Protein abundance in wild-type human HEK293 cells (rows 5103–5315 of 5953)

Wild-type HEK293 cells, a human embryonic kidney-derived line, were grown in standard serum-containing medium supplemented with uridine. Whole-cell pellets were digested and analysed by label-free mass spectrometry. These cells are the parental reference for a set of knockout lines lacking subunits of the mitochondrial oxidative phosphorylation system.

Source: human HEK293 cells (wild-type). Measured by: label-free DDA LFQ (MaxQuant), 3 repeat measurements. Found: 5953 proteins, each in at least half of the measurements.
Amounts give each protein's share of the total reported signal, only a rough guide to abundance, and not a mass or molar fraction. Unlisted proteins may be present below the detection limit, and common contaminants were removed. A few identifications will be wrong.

- ACBD7, Acyl-CoA-binding domain-containing protein 7: 9.2 ppm, detected in 2 of 3
- LENG1, Leukocyte receptor cluster member 1: 9.2 ppm
- TARS3, Threonine--tRNA ligase 2, cytoplasmic: 9.1 ppm, detected in 2 of 3
- ANOS1, Anosmin-1: 9.1 ppm, detected in 2 of 3
- TLN2, Talin-2: 9.1 ppm, detected in 2 of 3
- TPPP, Tubulin polymerization-promoting protein: 9.1 ppm
- YEATS2, YEATS domain-containing protein 2: 9.1 ppm
- NUDT2, Bis(5'-nucleosyl)-tetraphosphatase [asymmetrical]: 9.1 ppm, detected in 2 of 3
- DDHD1, Phospholipase DDHD1: 9.1 ppm
- ZNF420, Zinc finger protein 420: 9.1 ppm
- ZFC3H1, Zinc finger C3H1 domain-containing protein: 9.1 ppm
- ALAS1, 5-aminolevulinate synthase, non-specific, mitochondrial: 9.1 ppm
- MAD1L1, Mitotic spindle assembly checkpoint protein MAD1: 9.1 ppm, detected in 2 of 3
- MCEE, Methylmalonyl-CoA epimerase, mitochondrial: 9.1 ppm
- STXBP4, Syntaxin-binding protein 4: 9.1 ppm, detected in 2 of 3
- GSN, Gelsolin: 9.1 ppm, detected in 2 of 3
- POLE2, DNA polymerase epsilon subunit 2: 9.1 ppm, detected in 2 of 3
- SNAP47, Synaptosomal-associated protein 47: 9.1 ppm
- CENPU, Centromere protein U: 9.1 ppm
- MIOS, GATOR2 complex protein MIOS: 9.1 ppm
- PHC1, Polyhomeotic-like protein 1: 9.1 ppm
- COG4, Conserved oligomeric Golgi complex subunit 4: 9.1 ppm, detected in 2 of 3
- KIF5C, Kinesin heavy chain isoform 5C: 9 ppm, detected in 2 of 3
- ERBB2, Receptor tyrosine-protein kinase erbB-2: 9 ppm, detected in 2 of 3
- MED12, Mediator of RNA polymerase II transcription subunit 12: 9 ppm
- PTP4A2, Protein tyrosine phosphatase type IVA 2: 9 ppm, detected in 2 of 3
- ZBTB8OS, Protein archease: 9 ppm, detected in 2 of 3
- DPH2, 2-(3-amino-3-carboxypropyl)histidine synthase subunit 2: 9 ppm
- ZFP3, Zinc finger protein 3 homolog: 9 ppm
- Q6ZSR9, Uncharacterized protein FLJ45252: 9 ppm
- NAA40, N-alpha-acetyltransferase 40: 9 ppm
- SENP1, Sentrin-specific protease 1: 9 ppm
- SNX17, Sorting nexin-17: 9 ppm
- LMCD1, LIM and cysteine-rich domains protein 1: 8.9 ppm
- CCNB2, G2/mitotic-specific cyclin-B2: 8.9 ppm
- CDCA7L, Cell division cycle-associated 7-like protein: 8.9 ppm, detected in 2 of 3
- ANKRD52, Serine/threonine-protein phosphatase 6 regulatory ankyrin repeat subunit C: 8.9 ppm
- GPR107, Protein GPR107: 8.9 ppm
- SERPINA10, Protein Z-dependent protease inhibitor: 8.9 ppm, detected in 2 of 3
- CEP350, Centrosome-associated protein 350: 8.9 ppm, detected in 2 of 3
- PAAF1, Proteasomal ATPase-associated factor 1: 8.9 ppm, detected in 2 of 3
- FANCL, E3 ubiquitin-protein ligase FANCL: 8.9 ppm, detected in 2 of 3
- COL18A1, Collagen alpha-1(XVIII) chain: 8.9 ppm
- CTDSP1, Carboxy-terminal domain RNA polymerase II polypeptide A small phosphatase 1: 8.9 ppm, detected in 2 of 3
- TMEM223, Transmembrane protein 223: 8.9 ppm, detected in 2 of 3
- BEND3, BEN domain-containing protein 3: 8.9 ppm
- METTL9, Protein-L-histidine N-pros-methyltransferase: 8.8 ppm
- YIPF1, Protein YIPF1: 8.8 ppm
- NFKBIB, NF-kappa-B inhibitor beta: 8.8 ppm, detected in 2 of 3
- VPS36, Vacuolar protein-sorting-associated protein 36: 8.8 ppm
- COG2, Conserved oligomeric Golgi complex subunit 2: 8.8 ppm
- SNX19, Sorting nexin-19: 8.8 ppm
- NOS1AP, Carboxyl-terminal PDZ ligand of neuronal nitric oxide synthase protein: 8.8 ppm
- SZRD1, SUZ RNA-binding domain-containing: 8.8 ppm, detected in 2 of 3
- POLR3F, DNA-directed RNA polymerase III subunit RPC6: 8.8 ppm, detected in 2 of 3
- ATPAF2, ATP synthase mitochondrial F1 complex assembly factor 2: 8.8 ppm
- ZNF503, Zinc finger protein 503: 8.8 ppm
- GLTP, Glycolipid transfer protein: 8.8 ppm
- ELL, RNA polymerase II elongation factor ELL: 8.8 ppm
- EFR3A, Protein EFR3 homolog A: 8.7 ppm
- POLG2, DNA polymerase subunit gamma-2: 8.7 ppm
- GPN3, GPN-loop GTPase 3: 8.7 ppm
- FBXO17, F-box only protein 17: 8.7 ppm, detected in 2 of 3
- COMMD1, COMM domain-containing protein 1: 8.7 ppm
- TSPAN15, Tetraspanin-15: 8.7 ppm, detected in 2 of 3
- COBLL1, Cordon-bleu protein-like 1: 8.7 ppm
- MAPKAPK2, MAP kinase-activated protein kinase 2: 8.7 ppm
- LAMB2, Laminin subunit beta-2: 8.7 ppm
- MAPK8, Mitogen-activated protein kinase 8: 8.6 ppm, detected in 2 of 3
- RPS6KA5, Ribosomal protein S6 kinase alpha-5: 8.6 ppm
- CCDC9, Coiled-coil domain-containing protein 9: 8.6 ppm
- ZNF281, Zinc finger protein 281: 8.6 ppm
- PNPLA8, Calcium-independent phospholipase A2-gamma: 8.6 ppm, detected in 2 of 3
- APBB1, Amyloid beta precursor protein binding family B member 1: 8.6 ppm
- EP400, E1A-binding protein p400: 8.6 ppm
- TTYH3, Protein tweety homolog 3: 8.6 ppm
- PIK3C3, Phosphatidylinositol 3-kinase catalytic subunit type 3: 8.5 ppm
- RMC1, Regulator of MON1-CCZ1 complex: 8.5 ppm
- PIP4P2, Type 2 phosphatidylinositol 4,5-bisphosphate 4-phosphatase: 8.5 ppm, detected in 2 of 3
- MYO1E, Unconventional myosin-Ie: 8.5 ppm
- SLC9A1, Sodium/hydrogen exchanger 1: 8.5 ppm, detected in 2 of 3
- PHKA2, Phosphorylase b kinase regulatory subunit alpha, liver isoform: 8.5 ppm
- FAM133B/FAM133A, Protein FAM133B: 8.5 ppm, detected in 2 of 3
- PRDM2, PR domain zinc finger protein 2: 8.5 ppm, detected in 2 of 3
- ZNF629, Zinc finger protein 629: 8.5 ppm
- DAGLB, Diacylglycerol lipase-beta: 8.5 ppm
- MED19, Mediator of RNA polymerase II transcription subunit 19: 8.5 ppm
- BOLA1, BolA-like protein 1: 8.5 ppm, detected in 2 of 3
- GDE1, Glycerophosphodiester phosphodiesterase 1: 8.5 ppm, detected in 2 of 3
- BORCS6, BLOC-1-related complex subunit 6: 8.5 ppm
- PRPF18, Pre-mRNA-splicing factor 18: 8.5 ppm, detected in 2 of 3
- SKA3, Spindle and kinetochore-associated protein 3: 8.5 ppm
- ETHE1, Persulfide dioxygenase ETHE1, mitochondrial: 8.5 ppm
- ANKRD13A, Ankyrin repeat domain-containing protein 13A: 8.5 ppm
- KIAA1191, Putative monooxygenase p33MONOX: 8.5 ppm
- RETREG2, Reticulophagy regulator 2: 8.4 ppm, detected in 2 of 3
- INPP1, Inositol polyphosphate 1-phosphatase: 8.4 ppm
- GGA3, ADP-ribosylation factor-binding protein GGA3: 8.4 ppm
- RAPH1, Ras-associated and pleckstrin homology domains-containing protein 1: 8.4 ppm
- PANK2, Pantothenate kinase 2, mitochondrial: 8.4 ppm, detected in 2 of 3
- CNOT8, CCR4-NOT transcription complex subunit 8: 8.4 ppm
- SURF1, Surfeit locus protein 1: 8.4 ppm
- TRIO, Triple functional domain protein: 8.4 ppm
- MED24, Mediator of RNA polymerase II transcription subunit 24: 8.4 ppm, detected in 2 of 3
- GALE, UDP-glucose 4-epimerase: 8.4 ppm
- HEATR6, HEAT repeat-containing protein 6: 8.4 ppm
- GNG2, Guanine nucleotide-binding protein G(I)/G(S)/G(O) subunit gamma-2: 8.4 ppm, detected in 2 of 3
- MRS2, Magnesium transporter MRS2 homolog, mitochondrial: 8.4 ppm
- CRTC2, CREB-regulated transcription coactivator 2: 8.4 ppm
- OXR1, Oxidation resistance protein 1: 8.4 ppm, detected in 2 of 3
- ADIPOR1, Adiponectin receptor protein 1: 8.4 ppm, detected in 2 of 3
- ISCA1, Iron-sulfur cluster assembly 1 homolog, mitochondrial: 8.3 ppm, detected in 2 of 3
- RALGAPA1, Ral GTPase-activating protein subunit alpha-1: 8.3 ppm, detected in 2 of 3
- NIT1, Deaminated glutathione amidase: 8.3 ppm, detected in 2 of 3
- TNRC6B, Trinucleotide repeat-containing gene 6B protein: 8.3 ppm
- MSL1, Male-specific lethal 1 homolog: 8.3 ppm
- EIF1B, Eukaryotic translation initiation factor 1b: 8.3 ppm
- AACS, Acetoacetyl-CoA synthetase: 8.3 ppm
- PARD6B, Partitioning defective 6 homolog beta: 8.3 ppm
- RNF123, E3 ubiquitin-protein ligase RNF123: 8.3 ppm, detected in 2 of 3
- STAT5B/STAT5A, Signal transducer and activator of transcription 5B: 8.2 ppm
- TOM1L2, TOM1-like protein 2: 8.2 ppm, detected in 2 of 3
- WIPI2, WD repeat domain phosphoinositide-interacting protein 2: 8.2 ppm
- TOR2A, Torsin-2A: 8.2 ppm
- TLCD1, TLC domain-containing protein 1: 8.2 ppm
- CSNK1G2, Casein kinase I isoform gamma-2: 8.2 ppm, detected in 2 of 3
- FAM171A1, Protein FAM171A1: 8.2 ppm
- TMEM177, Transmembrane protein 177: 8.2 ppm, detected in 2 of 3
- RAB4B, Ras-related protein Rab-4B: 8.2 ppm
- LRRC8A, Volume-regulated anion channel subunit LRRC8A: 8.1 ppm
- REEP6, Receptor expression-enhancing protein 6: 8.1 ppm
- BLOC1S4, Biogenesis of lysosome-related organelles complex 1 subunit 4: 8.1 ppm, detected in 2 of 3
- APOBEC3F, DNA dC->dU-editing enzyme APOBEC-3F: 8.1 ppm, detected in 2 of 3
- LPCAT4, Lysophospholipid acyltransferase LPCAT4: 8.1 ppm
- CTTNBP2NL, CTTNBP2 N-terminal-like protein: 8.1 ppm
- GJC1, Gap junction gamma-1 protein: 8.1 ppm, detected in 2 of 3
- CDCA2, Cell division cycle-associated protein 2: 8.1 ppm
- FASTKD1, FAST kinase domain-containing protein 1, mitochondrial: 8.1 ppm, detected in 2 of 3
- PAXX, Protein PAXX: 8.1 ppm, detected in 2 of 3
- CCNYL1, Cyclin-Y-like protein 1: 8.1 ppm
- TBPL1, TATA box-binding protein-like 1: 8.1 ppm
- RBP7, Retinoid-binding protein 7: 8.1 ppm
- KIF1C, Kinesin-like protein KIF1C: 8.1 ppm
- ACTR6, Actin-related protein 6: 8.1 ppm
- SKA1, SKA complex subunit 1: 8 ppm
- STX10, Syntaxin-10: 8 ppm, detected in 2 of 3
- TRAPPC5, Trafficking protein particle complex subunit 5: 8 ppm, detected in 2 of 3
- ANKRD27, Ankyrin repeat domain-containing protein 27: 8 ppm
- SELENBP1, Methanethiol oxidase: 8 ppm
- SEPTIN10, Septin-10: 8 ppm
- SHC1, SHC-transforming protein 1: 8 ppm
- DGCR8, Microprocessor complex subunit DGCR8: 8 ppm
- EPHB4, Ephrin type-B receptor 4: 7.9 ppm
- PUSL1, tRNA pseudouridine synthase-like 1: 7.9 ppm, detected in 2 of 3
- ZBTB43, Zinc finger and BTB domain-containing protein 43: 7.9 ppm
- CDYL, Chromodomain Y-like protein: 7.9 ppm
- SERPINB1, Leukocyte elastase inhibitor: 7.9 ppm
- KIRREL1, Kin of IRRE-like protein 1: 7.9 ppm
- ZDHHC13, Palmitoyltransferase ZDHHC13: 7.9 ppm, detected in 2 of 3
- INPP4A, Inositol polyphosphate-4-phosphatase type I A: 7.9 ppm
- GTF2H4, General transcription factor IIH subunit 4: 7.9 ppm, detected in 2 of 3
- CHD2, Chromodomain-helicase-DNA-binding protein 2: 7.9 ppm
- TCEAL1, Transcription elongation factor A protein-like 1: 7.9 ppm
- DPCD, Protein DPCD: 7.9 ppm
- TMEM126B, Complex I assembly factor TMEM126B, mitochondrial: 7.9 ppm, detected in 2 of 3
- CTH, Cystathionine gamma-lyase: 7.8 ppm, detected in 2 of 3
- NSD1, Histone-lysine N-methyltransferase, H3 lysine-36 specific: 7.8 ppm
- ALG10/ALG10B, Dol-P-Glc:Glc(2)Man(9)GlcNAc(2)-PP-Dol alpha-1,2-glucosyltransferase: 7.8 ppm, detected in 2 of 3
- CRAT, Carnitine O-acetyltransferase: 7.8 ppm, detected in 2 of 3
- MYADM, Myeloid-associated differentiation marker: 7.8 ppm, detected in 2 of 3
- ADGRG2, Adhesion G-protein coupled receptor G2: 7.8 ppm
- CEP41, Centrosomal protein of 41 kDa: 7.8 ppm
- MAP3K7, Mitogen-activated protein kinase kinase kinase 7: 7.8 ppm
- C17orf75, Protein Njmu-R1: 7.8 ppm, detected in 2 of 3
- REEP3, Receptor expression-enhancing protein 3: 7.8 ppm, detected in 2 of 3
- RNPC3, RNA-binding region-containing protein 3: 7.8 ppm, detected in 2 of 3
- HAUS4, HAUS augmin-like complex subunit 4: 7.8 ppm, detected in 2 of 3
- APTX, Aprataxin: 7.8 ppm
- GDAP2, Ganglioside-induced differentiation-associated protein 2: 7.8 ppm, detected in 2 of 3
- SETDB1, Histone-lysine N-methyltransferase SETDB1: 7.8 ppm, detected in 2 of 3
- RAF1, RAF proto-oncogene serine/threonine-protein kinase: 7.7 ppm
- DCTN5, Dynactin subunit 5: 7.7 ppm
- AGTPBP1, Cytosolic carboxypeptidase 1: 7.7 ppm
- TSEN15, tRNA-splicing endonuclease subunit Sen15: 7.7 ppm, detected in 2 of 3
- YOD1, Ubiquitin thioesterase OTU1: 7.7 ppm
- RAB11FIP2, Rab11 family-interacting protein 2: 7.7 ppm
- SUV39H2, Histone-lysine N-methyltransferase SUV39H2: 7.7 ppm, detected in 2 of 3
- CCDC28A, Coiled-coil domain-containing protein 28A: 7.7 ppm
- PPP2R5A, Serine/threonine-protein phosphatase 2A 56 kDa regulatory subunit alpha isoform: 7.7 ppm
- NAA38, N-alpha-acetyltransferase 38, NatC auxiliary subunit: 7.7 ppm
- UBN2, Ubinuclein-2: 7.7 ppm
- SLC6A6, Sodium- and chloride-dependent taurine transporter: 7.7 ppm, detected in 2 of 3
- ENDOG, Endonuclease G, mitochondrial: 7.7 ppm
- REPIN1, DNA-binding protein REPIN1: 7.6 ppm
- BBX, HMG box transcription factor BBX: 7.6 ppm
- KIF1B, Kinesin-like protein KIF1B: 7.6 ppm, detected in 2 of 3
- ARHGEF40, Rho guanine nucleotide exchange factor 40: 7.6 ppm, detected in 2 of 3
- KLC3, Kinesin light chain 3: 7.6 ppm
- CHST14, Carbohydrate sulfotransferase 14: 7.6 ppm
- APIP, Methylthioribulose-1-phosphate dehydratase: 7.6 ppm, detected in 2 of 3
- AKTIP, AKT-interacting protein: 7.6 ppm
- TRAPPC10, Trafficking protein particle complex subunit 10: 7.6 ppm
- PXN, Paxillin: 7.6 ppm
- GOSR2, Golgi SNAP receptor complex member 2: 7.6 ppm, detected in 2 of 3
- TXNDC16, Thioredoxin domain-containing protein 16: 7.6 ppm, detected in 2 of 3
- PARP16, Protein mono-ADP-ribosyltransferase PARP16: 7.6 ppm
- ZCCHC7, Zinc finger CCHC domain-containing protein 7: 7.6 ppm
- HLA-DPB1, HLA class II histocompatibility antigen, DP beta 1 chain: 7.5 ppm, detected in 2 of 3
- MAP3K20, Mitogen-activated protein kinase kinase kinase 20: 7.5 ppm
- ARAF, Serine/threonine-protein kinase A-Raf: 7.5 ppm
- MEGF8, Multiple epidermal growth factor-like domains protein 8: 7.5 ppm
- ABL2, Tyrosine-protein kinase ABL2: 7.5 ppm
- PRKRIP1, PRKR-interacting protein 1: 7.5 ppm, detected in 2 of 3